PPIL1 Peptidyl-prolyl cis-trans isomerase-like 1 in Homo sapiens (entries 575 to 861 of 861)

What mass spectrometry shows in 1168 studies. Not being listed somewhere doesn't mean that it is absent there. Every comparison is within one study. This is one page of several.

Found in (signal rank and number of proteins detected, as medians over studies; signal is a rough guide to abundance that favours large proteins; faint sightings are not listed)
  astrocytes (Homo sapiens with Human immunodeficiency virus 1 with Severe acute respiratory syndrome coronavirus 2): no. 2400 of 5600 (1 study)
  patient-derived glioblastoma cells: no. 2000 of 4100 (1 study)
  monocyte-derived mature dendritic cells (Homo sapiens with Human alphaherpesvirus 1): no. 2000 of 3900 (1 study)
  hepatocytes: no. 2100 of 4300 (2 studies, 1700 to 2400)
  monocyte-derived mature dendritic cells (Homo sapiens with Human alphaherpesvirus 2): no. 2000 of 3900 (1 study)
  BT-20 cells: no. 2500 of 6000 (2 studies, 1400 to 3500)
  renal proximal tubular epithelial cells (Homo sapiens with BK polyomavirus): no. 2800 of 7500 (1 study)
  astrocytes (Homo sapiens with Severe acute respiratory syndrome coronavirus 2): no. 2400 of 5600 (1 study)
  Purkinje cells: no. 1900 of 3400 (1 study)
  CD34+ bone marrow cells: no. 2000 of 4100 (1 study)
  thyroid gland: no. 2100 of 4100 (2 studies, 1400 to 2700)
  SK-N-SH cells (Homo sapiens with Japanese encephalitis virus): no. 1800 of 3200 (1 study)
  bladder cancer cell lines: no. 2200 of 4900 (1 study)
  synovial fibroblasts: no. 2500 of 6000 (1 study)
  coronary artery smooth muscle cells: no. 1900 of 3600 (2 studies, 1800 to 2000)
  OCI-AML5 cells: no. 2500 of 5900 (1 study)
  myocardium: no. 1700 of 2800 (1 study)
  UPMD2 cells: no. 1800 of 3200 (1 study)
  colon submucosa/wall: no. 1800 of 3000 (1 study)
  SNU-423 cells: no. 2700 of 6600 (1 study)
  Hep3B2.1-7 cells: no. 2700 of 6600 (1 study)
  monocytes: no. 2000 of 3900 (1 study)
  foreskin fibroblasts: no. 2800 of 7200 (1 study)
  A549 cells (Homo sapiens with Influenza B virus): no. 2400 of 5300 (1 study)
  OKF6/TERT1 cells: no. 2100 of 4100 (1 study)
  cerebellum: no. 1900 of 3300 (2 studies, 1400 to 2400)
  dermal lymphatic endothelial cells: no. 2300 of 4600 (1 study)
  endothelial cells: no. 2200 of 4300 (1 study)
  skin-derived mast cells: no. 2100 of 4100 (1 study)
  white matter: no. 2400 of 5200 (2 studies, 1100 to 3800)
  dermal microvascular endothelial cells: no. 2700 of 6700 (2 studies, 1800 to 3600)
  JSQ-3 cells: no. 1900 of 3300 (1 study)
  granulosa cells: no. 2100 of 4000 (4 studies, 1500 to 3000)
  HFF-1 cells (Homo sapiens with Human betaherpesvirus 5): no. 2400 of 5100 (1 study)
  cultured cancer cells: no. 3100 of 8300 (1 study)
  oral squamous cell carcinoma: no. 2300 of 4600 (1 study)
  SF188 cells: no. 1800 of 2800 (1 study)
  H226 cells: no. 1900 of 3100 (1 study)
  proximal tubular epithelial cells: no. 2700 of 6400 (1 study)
  bone marrow mesenchymal progenitor cells: no. 2000 of 3500 (1 study)
  femoral artery: no. 2000 of 3600 (1 study)
  soleus muscle: no. 2300 of 4700 (2 studies, 1800 to 2800)
  OE19 cells: no. 1900 of 3200 (1 study)
  MEL202 R625G-DEG cells: no. 3000 of 7900 (1 study)
  fibroblasts (Homo sapiens with Human betaherpesvirus 5): no. 2800 of 6900 (1 study)
  DKFZ-BT66 cells: no. 2600 of 5700 (1 study)
  honeycomb cyst airway: no. 2000 of 3500 (1 study)
  fibroblasts: no. 2800 of 6800 (5 studies, 1600 to 3000)
  GP2d cells: no. 2700 of 6200 (1 study)
  podocytes: no. 1900 of 2900 (1 study)
  alveolar type 2 epithelial cells: no. 1800 of 2600 (1 study)
  dorsolateral prefrontal cortex: no. 1900 of 2800 (1 study)
  LS174T cells: no. 2400 of 4700 (2 studies, 1300 to 3500)
  synovial membrane: no. 2900 of 7000 (1 study)
  glioblastoma tumor: no. 2000 of 3100 (1 study)
  NCI-H838 cells: no. 2000 of 3100 (1 study)
  lymphoblastoid cells: no. 1800 of 2700 (1 study)
  motor cortex: no. 1900 of 3000 (1 study)
  monocyte-derived mature dendritic cells: no. 2200 of 3900 (1 study)
  breast: no. 2900 of 6600 (2 studies, 2800 to 2900)
  liver: no. 2500 of 4800 (16 studies, middle half 1900 to 2800)
  pancreatic islets: no. 2400 of 4700 (3 studies, 1900 to 2700)
  LNCaP AI cells: no. 2900 of 6700 (1 study)
  induced hepatocytes: no. 2700 of 5900 (1 study)
  colon: no. 2500 of 4800 (3 studies, 1700 to 2900)
  gingival fibroblasts (Homo sapiens with Human alphaherpesvirus 1): no. 2600 of 5200 (1 study)
  blood neutrophils: no. 2300 of 4100 (7 studies, 1200 to 2600)
  cultured breast cell line: no. 3000 of 6900 (1 study)
  stem cell-derived cerebral organoids: no. 2700 of 5600 (1 study)
  ML-2 cells: no. 2700 of 5800 (1 study)
  mature monocyte-derived dendritic cells (Homo sapiens with human herpesvirus 2): no. 2200 of 3800 (1 study)
  cardiac microtissue: no. 2100 of 3300 (1 study)
  urinary bladder: no. 2500 of 4600 (1 study)
  HSC-6 cells: no. 2100 of 3200 (1 study)
  paraganglioma: no. 2200 of 3500 (1 study)
  liver sinusoidal endothelial cells: no. 3000 of 6800 (1 study)
  bone marrow mesenchymal stromal cells: no. 2600 of 4800 (2 studies, 2500 to 2600)
  CD8+ CAR-T cells: no. 3000 of 6400 (1 study)
  mature monocyte-derived dendritic cells (Homo sapiens with human herpesvirus 1): no. 2300 of 3800 (1 study)
  TEX cells: no. 3100 of 6800 (1 study)
  sperm: no. 2600 of 5000 (4 studies, 2400 to 3200)
  UPMM2 cells: no. 2100 of 3000 (1 study)
  mature monocyte-derived dendritic cells: no. 2300 of 3800 (1 study)
  A1847 cells: no. 2500 of 4400 (1 study)
  cancer-associated fibroblasts: no. 3100 of 6700 (2 studies, 2600 to 3600)
  ileum: no. 2300 of 3500 (1 study)
  JJN-3 cells: no. 3500 of 8400 (1 study)
  OCI-Ly1 cells: no. 3400 of 7900 (1 study)
  tonsil: no. 2700 of 5000 (1 study)
  intestinal organoid monolayers (Homo sapiens with microbial community): no. 3100 of 6300 (1 study)
  TT cells: no. 3500 of 8100 (1 study)
  enteroids: no. 3100 of 6300 (1 study)
  KYSE-270 cells: no. 3500 of 8300 (1 study)
  cultured adipocytes: no. 3000 of 6000 (1 study)
  kidney cortex: no. 3100 of 6200 (1 study)
  hepatic stellate cells: no. 3200 of 6400 (1 study)
  dermal fibroblasts: no. 3000 of 5700 (8 studies, middle half 2200 to 3500)
  macrophages: no. 2500 of 3900 (1 study)
  SK-BR-3 cells: no. 2700 of 4400 (2 studies, 2100 to 3200)
  low-grade serous ovarian cancer cells: no. 2400 of 3400 (1 study)
  endometrium: no. 2600 of 4000 (1 study)
  craniopharyngioma: no. 2500 of 3600 (1 study)
  LM2 cells: no. 3500 of 7100 (1 study)
  WaGa cells (Homo sapiens with Merkel cell polyomavirus): no. 2700 of 4200 (1 study)
  premotor cortex: no. 2500 of 3700 (1 study)
  THP-1 macrophages (Homo sapiens with Vaccinia virus): no. 3600 of 7200 (1 study)
  TIG-3 cells: no. 3500 of 6700 (1 study)
  colon mucosa: no. 3000 of 4900 (1 study)
  OVCAR-8 cells: no. 3300 of 6000 (3 studies, 730 to 3400)
  MKL-1 cells (Homo sapiens with Merkel cell polyomavirus): no. 2700 of 3900 (1 study)
  HLE-B3 cells: no. 2900 of 4600 (1 study)
  intestinal epithelial cell monolayers: no. 3200 of 5500 (1 study)
  hESC-derived organoids: no. 3700 of 7200 (1 study)
  colon goblet cells: no. 3600 of 6800 (1 study)
  A549 cells (Homo sapiens with Simian adenovirus Y25 with Severe acute respiratory syndrome coronavirus 2): no. 3500 of 6400 (1 study)
  SU.86.86 cells: no. 4000 of 7900 (1 study)
  HFFF-TERT fibroblasts (Homo sapiens with human cytomegalovirus): no. 3400 of 5800 (1 study)
  cancer cell lines: no. 3800 of 6900 (2 studies, 3300 to 4200)
  kidney tubulointerstitium: no. 3700 of 6800 (1 study)
  RC-K8 cells: no. 4000 of 7800 (1 study)
  PSN1 cells: no. 4300 of 8900 (1 study)
  midbrain organoids: no. 3700 of 6300 (1 study)
  cholangiocytes: no. 4000 of 7500 (1 study)
  COR-L24 cells: no. 4400 of 8500 (1 study)
  jejunal enteroids: no. 3900 of 6700 (1 study)
  vertebra bone marrow: no. 3600 of 5400 (1 study)
  jejunal mucosa: no. 4100 of 6400 (1 study)
  HCCLM3 cells: no. 4000 of 5800 (1 study)
  NCI-H929 cells: no. 4900 of 8500 (1 study)
  placenta barrier model: no. 4600 of 7000 (1 study)
  metastatic pancreatic ductal adenocarcinoma tumor: no. 4700 of 7000 (1 study)
  D283 Med cells: no. 6100 of 9600 (1 study)

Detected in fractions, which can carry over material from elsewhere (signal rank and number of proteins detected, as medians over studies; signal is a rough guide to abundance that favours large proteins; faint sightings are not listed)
  K562 cells, lysosomal insoluble fraction: no. 220 of 3600 (1 study)
  MDA-MB-231 cells, cytosol: no. 260 of 4200 (1 study)
  HEK293F cells, nucleus: no. 390 of 5100 (1 study)
  H522 cells, culture medium: no. 240 of 1300 (1 study)
  U2OS cells, chromatin: no. 450 of 3600 (2 studies, 360 to 540)
  MDA-MB-231 cells, nucleus: no. 520 of 4600 (1 study)
  U937 cells, culture medium: no. 390 of 2100 (1 study)
  HepG2 cells, culture medium: no. 310 of 1100 (1 study)
  LS1034 cells, culture medium: no. 760 of 5700 (1 study)
  retina, lysis buffer extract: no. 670 of 4400 (1 study)
  HEK293 cells, culture medium: no. 540 of 2500 (1 study)
  kidney organoids, extracellular matrix: no. 650 of 3500 (1 study)
  foreskin fibroblasts, nucleus: no. 790 of 4500 (1 study)
  HCT116 cells, culture medium: no. 590 of 2400 (1 study)
  LoVo cells, culture medium: no. 560 of 2100 (1 study)
  naive pluripotent stem cells, chromatin: no. 920 of 5600 (1 study)
  kidney organoids, cellular fraction: no. 800 of 4100 (1 study)
  HEK293F cells, cytosol: no. 670 of 2900 (1 study)
  MDA-MB-231 cells, culture medium: no. 620 of 2500 (2 studies, 380 to 860)
  SW480 cells, culture medium: no. 760 of 3700 (2 studies, 660 to 860)
  iPSC-derived cardiac fibroblast matrix, decellularized extracellular matrix: no. 980 of 5700 (1 study)
  U2OS cells, nucleus: no. 720 of 3100 (1 study)
  MEG-01 cells, secretome: no. 660 of 2300 (1 study)
  HIPEC cells, extracellular vesicles (Homo sapiens with Human betaherpesvirus 5): no. 680 of 2300 (1 study)
  HEK293T cells, extracellular vesicles: no. 930 of 4200 (1 study)
  Jurkat cells, extracellular vesicles: no. 980 of 4600 (1 study)
  16HBE14o- cells, microvesicles: no. 890 of 3800 (1 study)
  lung cancer cell lines, culture medium: no. 950 of 4100 (1 study)
  engineered vascular tissue, ECM-enriched extract (guanidine): no. 1300 of 7800 (1 study)
  engineered vascular tissue, soluble extract: no. 1400 of 8100 (1 study)
  HEK293F cells, cytoplasm: no. 1100 of 5700 (1 study)
  HUVEC, culture medium: no. 850 of 3100 (1 study)
  NGP cells, plasma membrane: no. 1100 of 5500 (1 study)
  pancreatic ductal adenocarcinoma cells, secretome: no. 860 of 3100 (1 study)
  SU-DHL-5 cells, chromatin: no. 900 of 3400 (1 study)
  K562 cells, lysosomes: no. 980 of 3700 (1 study)
  HEK293 cells, chromatin: no. 1100 of 4500 (1 study)
  HEK293 cells, Sarkosyl-soluble fraction: no. 940 of 3300 (1 study)
  pancreatic cancer cell lines, culture medium: no. 1100 of 4100 (1 study)
  neuroblastoma xenograft, plasma membrane: no. 1200 of 4400 (1 study)
  colorectal cancer cell lines, culture medium: no. 1100 of 4100 (1 study)
  hippocampus, lysis buffer extract: no. 1200 of 4300 (1 study)
  K562 cells, NP-40-soluble fraction: no. 1400 of 5400 (1 study)
  HEK293T cells, microsomes: no. 1500 of 5600 (1 study)
  IMR-90 cells, soluble fraction: no. 1700 of 7100 (1 study)
  IMR-90 cells, insoluble fraction: no. 1800 of 7300 (1 study)
  fibroblasts, cytosol: no. 1800 of 6100 (1 study)

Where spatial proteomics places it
  nucleus: Flp-In 293 cells, U2OS cells, HEK293 cells, THP-1 cells, iNeurons

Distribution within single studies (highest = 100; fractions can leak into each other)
  embryoid bodies 100, induced pluripotent stem cells 80, foreskin fibroblasts 45
  induced pluripotent stem cells 100, HT-29 cells 73, RKO cells 53
  KG-1 cells 100, UT-7 cells 68, Kasumi-1 cells 65, KG-1a cells 63, down to ML-2 cells 28
  SH-4 cells 100, SK-MEL-1 cells 79, RPMI-7951 cells 66, A375 cells 65, down to SK-MEL-3 cells 47
  embryonic stem cells 100, 2102Ep cells 52
  induced pluripotent stem cells 100, HUVEC 48, iPSC-derived endothelial cells 39
  Hep3B cells 100, HepG2 cells 97, HLF cells 82, HLE cells 79, down to HuH-1 cells 45
  K562 cells 100, NCI-H2030 cells 78, SK-MEL-147 cells 76, NCI-H1975 cells 62, down to A431 cells 41
  Panc 10.05 cells 100, SW1990 cells 64, AsPC-1 cells 44, MIA PaCa-2 cells 37, down to HPAC cells 14
  Hep3B cells 100, HepG2 cells 97, HLF cells 81, HLE cells 79, down to HuH-1 cells 45
  MDA-MB-231 cells 100, MCF10A cells 50, BT-549 cells 43
  fractions of HEK293T cells: microsomes 100, whole 89, REEP5-positive ER membrane vesicles 45

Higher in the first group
  PeS-9 (4 µM, 48 h) vs DMSO vehicle — human 22Rv1 prostate cancer cells — 1.7× (n=3)
  thalidomide-degrader-resistant vs parental — human A1847 ovarian cancer cells — 3× (n=4)
  Crohn's disease affected area vs control — ascending colon biopsies from pediatric patients — 1.8× (n=32)
  60 days of differentiation vs undifferentiated stem cells — human neocortex-derived neuroepithelial stem cell cultures — 2.4× (n=3)
  90 days of differentiation vs undifferentiated stem cells — human neocortex-derived neuroepithelial stem cell cultures — 4.3× (n=3)
  Httex1 72Q-GFP vs GFP alone — urea-soluble insoluble fraction of human HEK293 cells transfected with huntingtin exon 1 constructs — 2.6× (n=3)
  HNF4A DNA-binding domain deletion vs wild type, at day 16 — immature hepatocytes (day 16 of differentiation) derived from human embryonic stem cells — 1.8× (n=4)
  Inflachromene (5 days) vs untreated — proliferative early-passage human IMR90 lung fibroblasts — 1.6× (n=3)
  iPSC 201B7 vs parental dermal fibroblasts — human induced pluripotent stem cells 201B7 vs human dermal fibroblasts HDF1388 in culture — 2.4× (n=3)
  RUNX1 depletion vs control — RNA-crosslinked protein interphase (OOPS) from human KU812 cells — 1.5× (n=3)
  tamoxifen-resistant (TAMR) vs parental, both serum-starved and unstimulated — human MCF7 breast cancer cells — 1.8× (n=3)
  MDA-MB-231 triple-negative breast cancer cells vs non-tumorigenic MCF-10A cells — human MDA-MB-231 breast cancer cells vs human MCF-10A breast epithelial cells — 2× (n=9)
  formalin-fixed paraffin-embedded vs fresh frozen preservation — WHO grade I meningioma tumour tissue from patients — 1.9× (n=8)

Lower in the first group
  ARDS survivors (3-6 months after admission) vs healthy controls — circulating blood neutrophils from adult humans — 1.8× (n=8)
  STM METTL3 inhibitor vs DMSO — cultured human cells — 1.4× (n=4)
  cerebral amyloid angiopathy vs non-demented controls (Braak 0-3) — frontal cortex tissue homogenates from human donors — 2.2× (n=5)
  Barth syndrome vs non-failing donors — left ventricular heart tissue of humans — 1.8× (n=13)
  MRPS27 knockout vs wild type — human HEK293 cells — 1.9× (n=4)
  chronic heat stress 39 °C for 4 days vs 37 °C, wild type — human HEK293T cells — 1.6× (n=3)
  chronic heat stress 39 °C for 4 days vs 37 °C, Hsp90α knockout — human HEK293T cells — 1.6× (n=3)
  day 12 of hepatogenic differentiation vs day 0 undifferentiated — human induced pluripotent stem cells undergoing hepatogenic differentiation — 1.8× (n=4)
  day 12 of HC3X differentiation vs day 0 undifferentiated — human induced pluripotent stem cells undergoing hepatogenic differentiation — 1.5× (n=4)
  day 20 of HC3X differentiation vs day 0 undifferentiated — human induced pluripotent stem cells undergoing hepatogenic differentiation — 1.6× (n=4)
  Ngn2-induced neurons (18 days) vs hiPSCs — human hiPSC-derived Ngn2-induced neurons vs human hiPSCs — 1.7× (n=2)
  day 40 neurons vs undifferentiated iPSCs — human iPSC-derived NGN2-induced glial-free excitatory neurons (igNeurons) differentiated from iPSCs — 1.6× (n=3)
  day 60 vs day 5 of maturation, cTnC D65A mutant — human iPSC-derived cardiomyocytes — 2× (n=3)
  iPSC-derived endothelial cells (day 21) vs undifferentiated iPSCs — human iPSC-derived endothelial cells vs human induced pluripotent stem cells — 2.5× (n=3)
  passage 0 vs day 17 of differentiation — human induced pluripotent stem cells differentiated into keratinocytes in culture — 1.5× (n=5)
  day 7 of neuronal differentiation vs undifferentiated iPSCs — human KOLF2.1J iPSCs differentiated into neurons in culture — 1.5× (n=5)
  day 5 vs day 3 of doxycycline-induced NGN3 differentiation — human NGN3-inducible iPSC-derived neurons (NGN3m line) differentiated in culture — 1.6× (n=3)
  day 4 of differentiation vs day 0 iPSCs — human Ff-I01 iPSCs differentiated into hepatocyte-like cells in 2D culture — 1.3× (n=2)
  day 7 of differentiation vs day 0 iPSCs — human Ff-I01 iPSCs differentiated into hepatocyte-like cells in 2D culture — 1.4× (n=3)
  day 9 of differentiation vs day 0 iPSCs — human Ff-I01 iPSCs differentiated into hepatocyte-like cells in 2D culture — 1.6× (n=3)
  day 11 of differentiation vs day 0 iPSCs — human Ff-I01 iPSCs differentiated into hepatocyte-like cells in 2D culture — 1.7× (n=3); this study has 3 more such comparisons
  chronic BRAF-inhibitor resistant vs parental, both DMSO-treated — human K029A melanoma cells — 1.5× (n=3)
  100 nM CG-428 (2 h) vs DMSO — human KM-12 colorectal cancer cells — 2.1× (n=3)
  100 nM JWJ-378 (6 h) vs DMSO — human KM-12 colorectal cancer cells — 2.3× (n=3)
  co-culture with neural progenitor cells vs spheroids alone — human MCF-7 breast cancer cells FACS-sorted from 3D spheroids — 1.7× (n=4)
  palbociclib (7 days) vs DMSO, in serum-containing medium — human MDA-MB-231 breast cancer cells — 1.5× (n=2)
  CPYPP (10 µM, 24 h) vs untreated — human MDA-MB-435 cells — 1.7× (n=2)
  palbociclib alone (enlarged) vs palbociclib plus Torin1 for 6 days — human RPE1 cells arrested in G1 with palbociclib — 1.4× (n=3)
  enlarged cells vs contact-inhibited cells, both in palbociclib for 6 days — human RPE1 cells arrested in G1 with palbociclib — 1.3× (n=3)
  PIK3R2 siRNA vs nonspecific siRNA — human SKOV3 ovarian cancer cells — 1.6× (n=3)
  PMA-differentiated M0 macrophages vs undifferentiated THP-1 monocytes — PMA-differentiated human THP-1 macrophages vs human THP-1 cells — 1.7× (n=3)
  aging vs control — human WI-38 fibroblast cells — 1.7×

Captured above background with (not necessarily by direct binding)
  BirA*-ARGLU1 pull-down vs BirA* alone, both vehicle-treated — BioID streptavidin pull-downs of BirA*-ARGLU1 from human Flp-In T-REx 293 cells vs streptavidin pull-downs of BirA* control from human Flp-In T-REx 293 cells — quantified only in ARGLU1 vehicle (n=2)
  nsp1-BioID2 pull-down vs BioID2-HA control pull-down — streptavidin pull-downs of biotinylated proteins from human HEK293 cells expressing BioID2 fusions — 45× (n=2)
  SH-SZT2 pull-down (starved) vs SH-GFP pull-down — anti-Strep pull-downs from human HEK293 Flp-In T-REx cells inducibly expressing SH-tagged bait — quantified only in SZT2 starved (n=6)
  full-length RNPS1-TurboID vs NLS-TurboID control — streptavidin pull-downs of biotinylated proteins from human HEK293 Flp-In T-REx cells expressing FLAG-TurboID constructs — 2.2× (n=4)
  full-length RNPS1-UltraID vs NLS-UltraID control — streptavidin pull-downs of biotinylated proteins from human HEK293 Flp-In T-REx cells expressing Myc-UltraID constructs — quantified only in RNPS1 full-length (n=4)
  EHMT2-BirA*Flag pull-down vs BirA*Flag alone — streptavidin pull-downs from human HEK293 cells — 5.8× (n=3)
  tLT330-BirA*Flag pull-down vs BirA*Flag alone — streptavidin pull-downs from human HEK293 cells — 6.2× (n=3)
  BirA-RAD18 vs BirA control, both UV-exposed with biotin — streptavidin pull-downs from human HEK-293 cells expressing AP-ubiquitin and BirA constructs — 2.8× (n=3)
  YAP1 antibody IP in parental cells vs YAP1 antibody IP in YAP1 knockout cells — endogenous immunopurifications from human HEK293A cells — 3.5× (n=3)
  N-terminal BirA-PAX3-FOXO1 proximity labelling vs BirA alone — streptavidin pull-downs of biotinylated proteins from human HEK293T cells — 3.2× (n=4)
  C-terminal BirA-PAX3-FOXO1 proximity labelling vs BirA alone — streptavidin pull-downs of biotinylated proteins from human HEK293T cells — 2.8× (n=4)
  EGFP-RBM10 pull-down vs EGFP alone, both untreated — anti-GFP pull-downs from human HEK293T cells expressing EGFP-RBM10 vs anti-GFP pull-downs from human HEK293T cells expressing EGFP — quantified only in RBM10 untreated (n=3)
  MCP-BEL1-VP16x2 pull-down vs unfused MCP pull-down — anti-FLAG pull-downs from human HEK293T cells expressing dCas9 and a CXCR4-targeting gRNA — 2.2× (n=4)
  MCP-VP16x2-BEL1 pull-down vs unfused MCP pull-down — anti-FLAG pull-downs from human HEK293T cells expressing dCas9 and a CXCR4-targeting gRNA — 2.1× (n=4)
  MCP-E1A-HSF1-MLLx3 pull-down vs unfused MCP pull-down — anti-FLAG pull-downs from human HEK293T cells expressing dCas9 and a CXCR4-targeting gRNA — 2.3× (n=4)
  MCP-VIRF2-ICP4-11-MLLx3 pull-down vs unfused MCP pull-down — anti-FLAG pull-downs from human HEK293T cells expressing dCas9 and a CXCR4-targeting gRNA — 2.9× (n=4)
  anti-FUS IP vs anti-Flag control IP, wild-type, arsenite-stressed — immunoprecipitates from human induced pluripotent stem cells — quantified only in WT arsenite FUS IP (n=3)
  anti-FUS IP vs anti-Flag control IP, FUS P525L mutant, arsenite-stressed — immunoprecipitates from human induced pluripotent stem cells — quantified only in P525L arsenite FUS IP (n=3)
  anti-BAF155 pull-down vs rabbit IgG control — co-immunoprecipitations from nuclear fractions of human LNCaP-AR cells — quantified only in BAF155 LNCaP-AR (n=2)
  anti-ER pull-down vs rabbit IgG, both DMSO-treated — RIME pull-downs from human MCF7 cells — quantified only in ER DMSO (n=4)
  TLR7 probe vs IgG control — streptavidin pull-downs of cell-surface proximity-labelled human MEL562 melanoma cells — 8.4× (n=3)
  IRF9-TurboID vs TurboID-GFP, both with IFN-α2 for 20 min — streptavidin pull-downs of biotinylated proteins from human MRC-5/hTERT lung fibroblasts expressing TurboID fusions — quantified only in IRF9 20 min (n=3)
  IRF9-TurboID vs TurboID-GFP, both with IFN-α2 for 120 min — streptavidin pull-downs of biotinylated proteins from human MRC-5/hTERT lung fibroblasts expressing TurboID fusions — quantified only in IRF9 120 min (n=3)
  EVI1 IP vs IgG IP, in 4x PLASS control cells — anti-EVI1 immunoprecipitates from nuclear lysates of human MUTZ3 cells vs IgG control immunoprecipitates from nuclear lysates of human MUTZ3 cells — quantified only in EVI1 IP PLASS (n=3)
  EVI1 IP vs IgG IP, in 4x PLDLS cells — anti-EVI1 immunoprecipitates from nuclear lysates of human MUTZ3 cells vs IgG control immunoprecipitates from nuclear lysates of human MUTZ3 cells — quantified only in EVI1 IP PLDLS (n=3)
  C/EBPα p42-BirA vs BirA alone — neutravidin pull-downs of biotinylated proteins from human NB4 cells expressing BirA ligase — 3.3× (n=8)
  C/EBPα p30-BirA vs BirA alone — neutravidin pull-downs of biotinylated proteins from human NB4 cells expressing BirA ligase — 3.5× (n=4)
  poly(I:C) vs poly(C) — nucleic acid affinity pull-downs from lysates of human THP-1 cells — 3.3× (n=4)
  anti-SUMO2/3 IP vs control IgG IP, in wild-type cells — immunoprecipitates from human U2OS cells — quantified only in WT SUMO2/3 IP (n=3)
  ZNF436-TurboID pull-down vs GFP control pull-down, both with biotin — streptavidin pull-downs from human embryonic stem cell-derived ventricular cardiomyocytes — quantified only in ZNF436 bait (n=2)

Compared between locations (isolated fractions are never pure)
  embryonal carcinoma cells vs foreskin fibroblasts — Homo sapiens — quantified only in EC cells (n=3)
  density fraction 4 (endo-lysosomal-enriched EVs) vs fraction 1 (plasma membrane-enriched EVs) — extracellular vesicles isolated by density gradient from postmortem brain tissue of individuals with Alzheimer's disease — 2.5× higher (n=8)
  isolated cerebral vessels vs bulk cortical tissue — cortical brain tissue of healthy adult humans — 5.3× lower (n=4)
  nucleus vs cytoplasm in mock-infected cells — Homo sapiens cultured cells — 4× higher (n=4)
  embryonic stem cells vs foreskin fibroblasts — Homo sapiens — quantified only in hESCs (n=3)
  fibroblasts vs iPSCs — Homo sapiens — 1.8× lower (n=3)
  foreskin fibroblasts vs H9 embryonic stem cells — Homo sapiens — 1.5× lower (n=3)
  foreskin fibroblasts vs HS980 embryonic stem cells — Homo sapiens — 1.4× lower (n=3)
  nuclear vs cytoplasmic fraction, mock-infected — Homo sapiens foreskin fibroblasts — 5.7× higher (n=3)
  nuclear fraction vs cytoplasmic fraction — Homo sapiens HEK293F cells — 4.2× higher (n=4)
  microsomes vs cell lysate — human HEK293T cells expressing cleavable epitope-tagged SEC61b — 1.5× higher (n=3)
  HT-29 cells vs iPSCs — Homo sapiens — 1.4× lower (n=3)
  Huh-7 Lunet hepatoma cells vs HEK293 cells — Homo sapiens — 2× lower (n=4)
  HUVECs vs iPSCs — Homo sapiens — 2.1× lower (n=3)
  RKO cells vs iPSCs — Homo sapiens — 1.8× lower (n=3)
  extracellular vesicles vs whole cell lysate — Homo sapiens trophectoderm stem cells — 1.8× lower (n=6)

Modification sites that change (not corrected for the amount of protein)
  S149 phosphorylation (Q9Y3C6): 10% serum (10 min) vs untreated — human cardiac myocytes (HCM) in culture — 19× lower (n=4)
  S149 phosphorylation (Q9Y3C6): ARS-1620 (24 h) vs DMSO — human MIA PaCa-2 pancreatic cancer cells grown in 3D ultra-low adherence culture — 6.9× higher (n=3)
  S149 phosphorylation (Q9Y3C6): MRTX1257 (24 h) vs DMSO — human MIA PaCa-2 pancreatic cancer cells — 3.4× higher (n=4)
  S149 phosphorylation (Q9Y3C6): 18 nM carfilzomib (24 h) vs DMSO — human MM.1S multiple myeloma cells — 16× higher (n=3)